astD succinylglutamic semialdehyde dehydrogenase, Salmonella enterica

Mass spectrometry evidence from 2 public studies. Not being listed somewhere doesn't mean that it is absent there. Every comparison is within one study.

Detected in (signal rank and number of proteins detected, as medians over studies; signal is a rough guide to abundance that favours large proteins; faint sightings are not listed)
  cultured cells [#900 of 1600 (2 studies, 230 to 1600)]

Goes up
  1 mM indole vs mock, in Salmonella enterica serovar Typhimurium SL1344 cultures grown in LB 0.3 M NaCl for 4 h: 1.4-fold (n=4)
  1 mM 3-methylindole vs mock, in Salmonella enterica serovar Typhimurium SL1344 cultures grown in LB 0.3 M NaCl for 4 h: 1.8-fold (n=4)
  1 mM 6-methylindole vs mock, in Salmonella enterica serovar Typhimurium SL1344 cultures grown in LB 0.3 M NaCl for 4 h: 2-fold (n=4)
  1 mM 7-methylindole vs mock, in Salmonella enterica serovar Typhimurium SL1344 cultures grown in LB 0.3 M NaCl for 4 h: 2-fold (n=4)